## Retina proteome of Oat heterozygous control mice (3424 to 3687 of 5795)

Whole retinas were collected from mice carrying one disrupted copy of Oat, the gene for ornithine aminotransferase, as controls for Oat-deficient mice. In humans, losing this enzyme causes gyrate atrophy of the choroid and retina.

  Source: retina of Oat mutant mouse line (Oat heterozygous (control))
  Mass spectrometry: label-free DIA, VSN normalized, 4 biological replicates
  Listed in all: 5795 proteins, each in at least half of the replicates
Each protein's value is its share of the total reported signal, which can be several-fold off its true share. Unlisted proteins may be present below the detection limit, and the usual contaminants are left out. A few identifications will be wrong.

gene	accession	share (ppm)	detected_in
Chid1	Q922Q9	13	4/4
Mettl16	Q9CQG2	13	4/4
Exoc2	Q9D4H1	13	4/4
Rtf2	Q99K95	13	4/4
Cln6	Q3U466	13	4/4
Plpbp	Q9Z2Y8	13	4/4
Tnrc6b	Q8BKI2	13	4/4
Usp8	Q80U87	13	4/4
Thnsl1	Q8BH55	13	4/4
Eny2	Q9JIX0	13	4/4
Astn1	Q61137	13	4/4
Qtrt1	Q9JMA2	13	4/4
Ndufab1	Q9CR21	13	4/4
Lama5	Q61001	13	4/4
Aga	Q64191	13	4/4
Atl1	Q8BH66	13	4/4
Cwc15	Q9JHS9	13	4/4
Cpne3	Q8BT60	13	4/4
Xpot	Q9CRT8	13	4/4
Clptm1l	Q8BXA5	13	4/4
Crebbp	P45481	13	4/4
Cxxc1	Q9CWW7	13	4/4
Fkbp10	Q61576	13	4/4
Sumf2	Q8BPG6	13	4/4
Crygc	Q61597	13	4/4
Acot9	Q9R0X4	13	4/4
Ranbp9	P69566	13	4/4
Vwa8	Q8CC88	13	4/4
Zfp37	P17141	13	4/4
Ubl7	Q91W67	13	4/4
Gamt	O35969	13	4/4
Utrn	E9Q6R7	13	4/4
Mapk9	Q9WTU6	13	4/4
Kifc5b	E9PUA5	13	4/4
Fbxl16	A2RT62	13	4/4
Ap3b1	Q9Z1T1	13	4/4
Timm17b	Q9Z0V7	13	4/4
Mrps23	Q8VE22	13	4/4
Vps8	Q0P5W1	13	4/4
Kidins220	E9Q9B7	13	4/4
Tmem41b	Q8K1A5	13	4/4
Clic4	Q9QYB1	13	4/4
Bccip	Q9CWI3	13	4/4
Tmem106b	Q80X71	13	4/4
Rchy1	Q9CR50	13	4/4
Maea	Q4VC33	13	4/4
Ttc1	Q91Z38	13	4/4
Rpp38	Q80UU2	13	4/4
Fat3	Q8BNA6	13	4/4
Mfn2	Q80U63	13	4/4
Ccdc93	Q7TQK5	13	4/4
Amt	Q8CFA2	12	3/4
Apba2	P98084	12	4/4
Lsamp	Q8BLK3	12	4/4
Map4k3	Q99JP0	12	4/4
Nek9	Q8K1R7	12	4/4
Nudcd3	Q8R1N4	12	4/4
Nxn	P97346	12	4/4
Nudt10	P0C027	12	4/4
Gpx7	Q99LJ6	12	4/4
Ostf1	Q62422	12	4/4
Hap1	O35668	12	4/4
Txndc9	Q9CQ79	12	4/4
Mrpl39	Q9JKF7	12	4/4
Ppp2r2d	Q925E7	12	4/4
Ank1	Q02357	12	4/4
Eci2	Q9WUR2	12	4/4
Wdr54	Q9R0D8	12	4/4
Kif1b	Q60575	12	4/4
Fam98c	E9PYD1	12	4/4
Xpo4	Q9ESJ0	12	4/4
Frmd5	Q6P5H6	12	4/4
Rab23	P35288	12	4/4
Smarcd3	Q6P9Z1	12	4/4
Diablo	Q9JIQ3	12	4/4
Dnajb6	O54946	12	4/4
Wdtc1	Q80ZK9	12	4/4
Q8VCE4	Q8VCE4	12	4/4
Pals1	Q9JLB2	12	4/4
Ppp1r2	Q9DCL8	12	4/4
Ap3m1	Q9JKC8	12	4/4
Flad1	Q8R123	12	4/4
Pcdhgc3	Q91XX1	12	4/4
Rab2b	P59279	12	4/4
Jmy	Q9QXM1	12	4/4
Stk24	Q99KH8	12	4/4
Rdh5	O55240	12	4/4
Mrps15	Q9DC71	12	4/4
Sfr1	Q8BP27	12	4/4
Btbd17	Q9DB72	12	4/4
Stk38	Q91VJ4	12	4/4
Cnpy4	Q8BQ47	12	4/4
Lyplal1	Q3UFF7	12	4/4
Mrps31	Q61733	12	4/4
Maneal	Q6P1J0	12	4/4
Mrpl41	Q9CQN7	12	4/4
Coq9	Q8K1Z0	12	4/4
Dmxl1	Q6PNC0	12	4/4
Ppat	Q8CIH9	12	4/4
Custos	Q3UY34	12	4/4
Acacb	E9Q4Z2	12	4/4
Micu3	Q9CTY5	12	4/4
Anxa11	P97384	12	4/4
Ablim2	Q8BL65	12	4/4
Ikbkg	O88522	12	4/4
Tsen34	Q8BMZ5	12	4/4
Klhdc8b	Q9D2D9	12	4/4
Uhrf2	Q7TMI3	12	4/4
Ccny	Q8BGU5	12	4/4
Araf	P04627	12	4/4
Ttc9	Q3V038	12	4/4
Srek1	Q8BZX4	12	4/4
Jmjd6	Q9ERI5	12	4/4
Plbd2	Q3TCN2	12	4/4
Cwc25	Q9DBF7	12	4/4
Sez6l2	Q4V9Z5	12	4/4
Cntnap1	O54991	12	4/4
Mrps22	Q9CXW2	12	4/4
Prrc2b	Q7TPM1	12	4/4
Ltn1	Q6A009	12	4/4
Prr36	E9PV26	12	4/4
Golga1	Q9CW79	11	4/4
Dnajb2	Q9QYI5	11	4/4
Camsap3	Q80VC9	11	4/4
Prr12	E9PYL2	11	4/4
Cog7	Q3UM29	11	4/4
Vma12	Q5SYH2	11	4/4
Snap23	O09044	11	4/4
Men1	O88559	11	4/4
Ciz1	Q8VEH2	11	4/4
Znf22	Q9ERU3	11	4/4
Tmem214	Q8BM55	11	4/4
Keap1	Q9Z2X8	11	4/4
Lamtor2	Q9JHS3	11	4/4
Isca1	Q9D924	11	4/4
Insr	P15208	11	4/4
Mpc1	P63030	11	4/4
Arhgdib	Q61599	11	4/4
Snta1	Q61234	11	4/4
Smpd1	Q04519	11	4/4
Snap29	Q9ERB0	11	4/4
Tomm5	B1AXP6	11	4/4
Med30	Q9CQI9	11	4/4
Armc1	Q9D7A8	11	4/4
Sts	P50427	11	4/4
Pak4	Q8BTW9	11	4/4
Ndufaf3	Q9JKL4	11	4/4
Gcc2	Q8CHG3	11	4/4
Bbs5	Q9CZQ9	11	4/4
Cc2d1a	Q8K1A6	11	4/4
Ufsp2	Q99K23	11	4/4
Igsf8	Q8R366	11	4/4
Mvb12a	Q78HU3	11	4/4
Chd8	Q09XV5	11	4/4
Minpp1	Q9Z2L6	11	4/4
Elf2	Q9JHC9	11	4/4
Herc1	E9PZP8	11	4/4
Dip2c	E9PWR4	11	4/4
Cdc123	Q8CII2	11	4/4
Med25	Q8VCB2	11	4/4
Rhbdd2	Q8VEK2	11	4/4
Sin3b	Q62141	11	4/4
Dusp26	Q9D700	11	4/4
Scaf4	Q7TSH6	11	4/4
Ift27	Q9D0P8	11	4/4
Bysl	O54825	11	4/4
Pik3r1	P26450	11	4/4
Tubgcp3	P58854	11	4/4
Mphosph6	Q9D1Q1	11	4/4
Fibp	Q9JI19	11	4/4
Eif2b1	Q99LC8	11	4/4
Ugdh	O70475	11	4/4
Tatdn1	Q6P8M1	11	4/4
Slc12a2	P55012	11	4/4
Lamb1	P02469	11	4/4
Fam3c	Q91VU0	11	4/4
Gprasp1	Q5U4C1	11	4/4
Tbl1xr1	Q8BHJ5	11	4/4
Rabgef1	Q9JM13	11	4/4
Tbl1x	Q9QXE7	11	4/4
Dcp1a	Q91YD3	11	4/4
Adar	Q99MU3	11	4/4
Spg21	Q9CQC8	11	4/4
Kdelr2	Q9CQM2	11	4/4
Dpf2	Q61103	11	4/4
Galm	Q8K157	11	4/4
Lsm7	Q9CQQ8	11	4/4
Rabep2	Q91WG2	11	4/4
Dguok	Q9QX60	11	4/4
Ift22	Q9DAI2	11	4/4
Ttyh3	Q6P5F7	11	4/4
Ints9	Q8K114	11	4/4
Aldh1l1	Q8R0Y6	11	4/4
Nlgn2	Q69ZK9	11	4/4
Rexo1	Q7TT28	11	4/4
Adss1	P28650	11	4/4
Smarcd2	Q99JR8	11	4/4
Commd9	Q8K2Q0	11	4/4
Irs1	P35569	11	4/4
Cpne6	Q9Z140	11	4/4
Rab11fip5	Q8R361	11	4/4
Slc25a17	O70579	11	4/4
Ythdc1	E9Q5K9	11	4/4
Ppp4r3b	Q922R5	11	4/4
Ncor1	Q60974	11	4/4
Commd5	Q8R395	11	4/4
Znf532	Q6NXK2	11	4/4
Nsd1	O88491	11	4/4
Hexa	P29416	11	4/4
Adgrl1	Q80TR1	11	4/4
Ipo11	Q8K2V6	11	4/4
Arid2	E9Q7E2	11	4/4
Pkn1	P70268	11	4/4
Ccdc9	Q8VC31	11	4/4
Pdk1	Q8BFP9	11	4/4
Atxn7l3b	Q3UD01	11	4/4
Etnk1	Q9D4V0	11	4/4
Parg	O88622	11	4/4
Mettl13	Q91YR5	11	4/4
Pip5k1a	P70182	11	4/4
Gosr2	O35166	11	4/4
Wbp4	Q61048	11	4/4
Bcam	Q9R069	11	4/4
Cwc22	Q8C5N3	11	4/4
Isyna1	Q9JHU9	11	4/4
Prpf40b	Q80W14	11	4/4
Tle3	Q08122	11	4/4
Ddx18	Q8K363	11	4/4
App	P12023	11	4/4
Fnbp1	Q80TY0	11	4/4
Rnf113a2	Q14B01	11	4/4
Ahi1	Q8K3E5	11	4/4
Nop16	Q9CPT5	11	4/4
Mios	Q8VE19	11	4/4
Brd4	Q9ESU6	10	4/4
Naa10	Q9QY36	10	4/4
Tacc1	Q6Y685	10	4/4
Sipa1l1	Q8C0T5	10	4/4
Sra1	Q80VJ2	10	4/4
Trpm1	Q2TV84	10	4/4
Myt1	Q8CFC2	10	4/4
Nubp2	Q9R061	10	4/4
Sh2b1	Q91ZM2	10	4/4
Suds3	Q8BR65	10	4/4
Pkp4	Q68FH0	10	4/4
Ppp1r9a	H3BJD6	10	4/4
Carm1	Q9WVG6	10	4/4
Snapin	Q9Z266	10	4/4
Pdcl3	Q8BVF2	10	4/4
Ppic	P30412	10	4/4
Ergic2	Q9CR89	10	4/4
Ccdc177	Q3UHB8	10	4/4
Gse1	Q3U3C9	10	4/4
Wdfy3	Q6VNB8	10	4/4
Lrsam1	Q80ZI6	10	4/4
Exosc1	Q9DAA6	10	4/4
Glb1	P23780	10	4/4
Zeb2	Q9R0G7	10	4/4
Dhps	Q3TXU5	10	4/4
Rras2	P62071	10	4/4
Tma16	Q9CR02	10	4/4
Comtd1	Q8BIG7	10	4/4
Tbc1d17	Q8BYH7	10	4/4
Mrpl28	Q9D1B9	10	4/4